Aedes aegypti glutaryl-CoA dehydrogenase (ETF) (5565282)

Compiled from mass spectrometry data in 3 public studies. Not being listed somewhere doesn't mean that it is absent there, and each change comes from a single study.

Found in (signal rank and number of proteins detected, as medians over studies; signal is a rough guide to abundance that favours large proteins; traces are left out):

  midgut: rank 230 of 2900 (1 study)
  Aag-2 cells (Aedes aegypti with Chikungunya virus): rank 720 of 1300 (1 study)
  testis (Aedes aegypti with Wolbachia pipientis): rank 990 of 2400 (1 study)
  Aag-2 cells: rank 830 of 1400 (1 study)

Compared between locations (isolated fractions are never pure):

  early embryo vs testis, in Aedes aegypti: quantified only in testis (n=3)